Dmwd DM1 locus, WD repeat containing in Rattus norvegicus

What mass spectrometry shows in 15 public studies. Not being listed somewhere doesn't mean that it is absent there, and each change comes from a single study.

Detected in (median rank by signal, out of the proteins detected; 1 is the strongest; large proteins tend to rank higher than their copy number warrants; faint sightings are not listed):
- frontal cortex | #2500 of 6700 (1 study)
- hippocampus | #2800 of 6800 (4 studies, 2200 to 3500)
- medial amygdala | #2300 of 4500 (1 study)
- cerebral cortex | #2300 of 3900 (1 study)
- cerebellum molecular layer | #3000 of 5100 (1 study)
- cortical neurons | #2900 of 4700 (1 study)
- medial prefrontal cortex | #2900 of 4500 (1 study)
- spinal cord | #3500 of 6700 (2 studies, 2000 to 5000)
- neurointermediate lobe of pituitary | #4800 of 7300 (2 studies, 4700 to 4800)

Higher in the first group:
- 7-day myotubes vs undifferentiated myoblasts — membrane-enriched fraction of rat L6 myoblast cell line differentiated into myotubes — 1.6x (n=3)

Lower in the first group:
- cryoapplication spinal cord injury site vs intact (15 h) — spinal cord of adult Sprague-Dawley rats — 1.7x (n=2)